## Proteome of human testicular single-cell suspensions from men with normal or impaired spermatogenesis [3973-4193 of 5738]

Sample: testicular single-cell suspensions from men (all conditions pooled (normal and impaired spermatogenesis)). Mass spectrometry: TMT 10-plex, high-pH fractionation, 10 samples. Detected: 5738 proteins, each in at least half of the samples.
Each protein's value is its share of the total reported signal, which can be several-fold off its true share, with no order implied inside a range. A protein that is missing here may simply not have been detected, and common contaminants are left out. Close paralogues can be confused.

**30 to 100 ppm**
symbol,description
ABCF2,ATP-binding cassette sub-family F member 2
ACBD6,Acyl-CoA-binding domain-containing protein 6
ACP6,Lysophosphatidic acid phosphatase type 6
ADGB,Androglobin
ADO,2-aminoethanethiol dioxygenase
AFG1L,AFG1-like ATPase
AGO3/AGO1,Protein argonaute-3
ANXA3,Annexin A3
AP5Z1,AP-5 complex subunit zeta-1
ARHGEF6,Rho guanine nucleotide exchange factor 6
ARID1B,AT-rich interactive domain-containing protein 1B
BOP1,Ribosome biogenesis protein BOP1
BRD7,Bromodomain-containing protein 7
BST1,ADP-ribosyl cyclase/cyclic ADP-ribose hydrolase 2
BUD31,Protein BUD31 homolog
C8orf82,UPF0598 protein C8orf82
CACNA2D1,Voltage-dependent calcium channel subunit alpha-2/delta-1
CDC40,Pre-mRNA-processing factor 17
CDC7,Cell division cycle 7-related protein kinase
CDK2/CDK3,Cyclin-dependent kinase 2
CDK8/CDK19,Cyclin-dependent kinase 8
CDR2,Cerebellar degeneration-related protein 2
CFAP70,Cilia- and flagella-associated protein 70
CGGBP1,CGG triplet repeat-binding protein 1
CKMT2,"Creatine kinase S-type, mitochondrial"
CLC,Galectin-10
CNOT7,CCR4-NOT transcription complex subunit 7
COMMD3,COMM domain-containing protein 3
COMMD6,COMM domain-containing protein 6
COX19,Cytochrome c oxidase assembly protein COX19
COX7A2,"Cytochrome c oxidase subunit 7A2, mitochondrial"
CRABP2,Cellular retinoic acid-binding protein 2
CRTC2,CREB-regulated transcription coactivator 2
CRYBG1,Beta/gamma crystallin domain-containing protein 1
CTAGE6/CTAGE15/CTAGE4/…,cTAGE family member 6
CTBS,Di-N-acetylchitobiase
CTCF,Transcriptional repressor CTCF
CYBC1,Cytochrome b-245 chaperone 1
DCTPP1,dCTP pyrophosphatase 1
DDX41,Probable ATP-dependent RNA helicase DDX41
DENND10/DENND10P1,DENN domain-containing protein 10
DENND4A,C-myc promoter-binding protein
DENND5B,DENN domain-containing protein 5B
DNAJC21,DnaJ homolog subfamily C member 21
DPYSL5,Dihydropyrimidinase-related protein 5
DYM,Dymeclin
DZIP3,E3 ubiquitin-protein ligase DZIP3
EGLN1,Egl nine homolog 1
EIF2B2,Translation initiation factor eIF2B subunit beta
EIF4ENIF1,Eukaryotic translation initiation factor 4E transporter
EIPR1,EARP and GARP complex-interacting protein 1
EMC2,ER membrane protein complex subunit 2
EMC8,ER membrane protein complex subunit 8
EPB42,Protein 4.2
EPN2,Epsin-2
ERG28,Ergosterol biosynthetic protein 28 homolog
EXD2,Exonuclease 3'-5' domain-containing protein 2
FBXO4,F-box only protein 4
FDX1,"Adrenodoxin, mitochondrial"
FKBP6,Inactive peptidyl-prolyl cis-trans isomerase FKBP6
FLAD1,FAD synthase
FN1,Fibronectin
FOCAD,Focadhesin
GATAD2B,Transcriptional repressor p66-beta
GGT7,Glutathione hydrolase 7
GLB1L,Beta-galactosidase-1-like protein
GNL3L,Guanine nucleotide-binding protein-like 3-like protein
GTF2B,Transcription initiation factor IIB
H2AB2/H2AB1,Histone H2A-Bbd type 2/3
HDDC3,"Guanosine-3',5'-bis(diphosphate) 3'-pyrophosphohydrolase MESH1"
HLA-DRA,"HLA class II histocompatibility antigen, DR alpha chain"
ICA1L,Islet cell autoantigen 1-like protein
INTS12,Integrator complex subunit 12
IP6K1,Inositol hexakisphosphate kinase 1
IRF2BP1,Interferon regulatory factor 2-binding protein 1
ITPA,Inosine triphosphate pyrophosphatase
ITPR2,"Inositol 1,4,5-trisphosphate-gated calcium channel ITPR2"
JMJD1C,Probable JmjC domain-containing histone demethylation protein 2C
KCTD19,BTB/POZ domain-containing protein KCTD19
KDM1B,Lysine-specific histone demethylase 2
KGD4,Alpha-ketoglutarate dehydrogenase component 4
KHDC4,KH homology domain-containing protein 4
KIF4A/KIF4B,Chromosome-associated kinesin KIF4A
LAMB2,Laminin subunit beta-2
LRIF1,Ligand-dependent nuclear receptor-interacting factor 1
MAEA,E3 ubiquitin-protein transferase MAEA
MAPK7,Mitogen-activated protein kinase 7
MAPK9,Mitogen-activated protein kinase 9
MCAM,Cell surface glycoprotein MUC18
MCTS1,Malignant T-cell-amplified sequence 1
MED1,Mediator of RNA polymerase II transcription subunit 1
METTL14,N(6)-adenosine-methyltransferase non-catalytic subunit METTL14
MEX3C/MEX3A/MEX3B/…,RNA-binding E3 ubiquitin-protein ligase MEX3C
MFAP1,Microfibrillar-associated protein 1
MINPP1,Multiple inositol polyphosphate phosphatase 1
MIOS,GATOR2 complex protein MIOS
MIX23,Protein MIX23
MMAA,"Methylmalonic aciduria type A protein, mitochondrial"
MRGBP,MRG/MORF4L-binding protein
MRPL39,Large ribosomal subunit protein mL39
MRPL58,Large ribosomal subunit protein mL62
MSI2,RNA-binding protein Musashi homolog 2
MTF2,Metal-response element-binding transcription factor 2
MTX1,Metaxin-1
MUC16,Mucin-16
MVD,Diphosphomevalonate decarboxylase
MYO1E,Unconventional myosin-Ie
NAA25,"N-alpha-acetyltransferase 25, NatB auxiliary subunit"
NAALAD2,N-acetylated-alpha-linked acidic dipeptidase 2
NCALD,Neurocalcin-delta
NCOR1,Nuclear receptor corepressor 1
NDUFS5,NADH dehydrogenase [ubiquinone] iron-sulfur protein 5
NEIL2,Endonuclease 8-like 2
NHERF2,Na(+)/H(+) exchange regulatory cofactor NHE-RF2
NLRP2,"NACHT, LRR and PYD domains-containing protein 2"
NOP16,Nucleolar protein 16
NUDT1,Oxidized purine nucleoside triphosphate hydrolase
NUDT12,NAD-capped RNA hydrolase NUDT12
ORM1/ORM2,Alpha-1-acid glycoprotein 1
OTULIN,Ubiquitin thioesterase otulin
P3H3,Prolyl 3-hydroxylase 3
PAK4,Serine/threonine-protein kinase PAK 4
PANK2,"Pantothenate kinase 2, mitochondrial"
PARS2,"Probable proline--tRNA ligase, mitochondrial"
PDCD2L,Programmed cell death protein 2-like
PDLIM4,PDZ and LIM domain protein 4
PEX11G,Peroxisomal membrane protein 11C
PHF8,Histone lysine demethylase PHF8
PICK1,PRKCA-binding protein
PIP4K2A,Phosphatidylinositol 5-phosphate 4-kinase type-2 alpha
PLGRKT,Plasminogen receptor (KT)
PNISR,Arginine/serine-rich protein PNISR
PNPLA8,Calcium-independent phospholipase A2-gamma
PODXL,Podocalyxin
POLR1C,DNA-directed RNA polymerases I and III subunit RPAC1
POLR1E,DNA-directed RNA polymerase I subunit RPA49
POLR2C,DNA-directed RNA polymerase II subunit RPB3
POP1,Ribonucleases P/MRP protein subunit POP1
PPCDC,Phosphopantothenoylcysteine decarboxylase
PPP1R12B,Protein phosphatase 1 regulatory subunit 12B
PPP1R8,Nuclear inhibitor of protein phosphatase 1
PRKCD,Protein kinase C delta type
PTGES,Prostaglandin E synthase
PUDP,Pseudouridine-5'-phosphatase
RAB13,Ras-related protein Rab-13
RALBP1,RalA-binding protein 1
RANGRF,Ran guanine nucleotide release factor
RAPH1,Ras-associated and pleckstrin homology domains-containing protein 1
RASIP1,Ras-interacting protein 1
RBFOX1/RBFOX2/RBFOX3,RNA binding protein fox-1 homolog 1
RBSN,Rabenosyn-5
REC114,Meiotic recombination protein REC114
REEP1,Receptor expression-enhancing protein 1
RFC3,Replication factor C subunit 3
RFT1,Man(5)GlcNAc(2)-PP-dolichol translocation protein RFT1
RICTOR,Rapamycin-insensitive companion of mTOR
RNF14,E3 ubiquitin-protein ligase RNF14
RNPS1,RNA-binding protein with serine-rich domain 1
RP2,Protein XRP2
RTF2,Replication termination factor 2
SAT2,Thialysine N-epsilon-acetyltransferase
SELENOT,Thioredoxin reductase-like selenoprotein T
SETD7,Histone-lysine N-methyltransferase SETD7
SGCB,Beta-sarcoglycan
SIPA1L1,Signal-induced proliferation-associated 1-like protein 1
SLC12A6,Solute carrier family 12 member 6
SLC20A2,Sodium-dependent phosphate transporter 2
SLC25A10,Mitochondrial dicarboxylate carrier
SLC25A25,Mitochondrial adenyl nucleotide antiporter SLC25A25
SLC39A7,Zinc transporter SLC39A7
SLC41A3,Solute carrier family 41 member 3
SLC44A2,Choline transporter-like protein 2
SLC4A7,Sodium bicarbonate cotransporter 3
SLC7A5,Large neutral amino acids transporter small subunit 1
SMIM20,Small integral membrane protein 20
SNAPIN,SNARE-associated protein Snapin
SNRNP27,U4/U6.U5 small nuclear ribonucleoprotein 27 kDa protein
SOS2/SOS1,Son of sevenless homolog 2
SPG11,Spatacsin
SPINT2,Kunitz-type protease inhibitor 2
SPRYD7,SPRY domain-containing protein 7
SPTLC2,Serine palmitoyltransferase 2
SQLE,Squalene monooxygenase
SRP19,Signal recognition particle 19 kDa protein
STEAP4,Metalloreductase STEAP4
STEEP1,STING ER exit protein
SUCO,SUN domain-containing ossification factor
SULT2A1,Sulfotransferase 2A1
SURF6,Surfeit locus protein 6
SYVN1,E3 ubiquitin-protein ligase synoviolin
TAF9/TAF9B,Transcription initiation factor TFIID subunit 9
TBC1D10A,TBC1 domain family member 10A
TDP1,Tyrosyl-DNA phosphodiesterase 1
TDRD9,ATP-dependent RNA helicase TDRD9
TEX44,Testis-expressed protein 44
TLK2/TLK1,Serine/threonine-protein kinase tousled-like 2
TMEM192,Transmembrane protein 192
TMEM263,Transmembrane protein 263
TOR1B,Torsin-1B
TPM2,Tropomyosin beta chain
TRAF3IP1,TRAF3-interacting protein 1
TRIM13,E3 ubiquitin-protein ligase TRIM13
TSC22D4,TSC22 domain family protein 4
TSGA10,Testis-specific gene 10 protein
UBAC2,Ubiquitin-associated domain-containing protein 2
UEVLD,Ubiquitin-conjugating enzyme E2 variant 3
ULK4,Serine/threonine-protein kinase ULK4
UQCC2,Ubiquinol-cytochrome c reductase complex assembly factor 2
UTP20,Small subunit processome component 20 homolog
VAMP4,Vesicle-associated membrane protein 4
VSIG1,V-set and immunoglobulin domain-containing protein 1
WASHC3,WASH complex subunit 3
WDSUB1,"WD repeat, SAM and U-box domain-containing protein 1"
YME1L1,ATP-dependent zinc metalloprotease YME1L1
YRDC,Threonylcarbamoyl-AMP synthase
ZC2HC1B,Zinc finger C2HC domain-containing protein 1B
ZMYM2,Zinc finger MYM-type protein 2
ZMYND15,Zinc finger MYND domain-containing protein 15
ZMYND8,MYND-type zinc finger-containing chromatin reader ZMYND8
ZNF407/ZNF697/ZNF630/…,Zinc finger protein 407
ZNF85,Zinc finger protein 85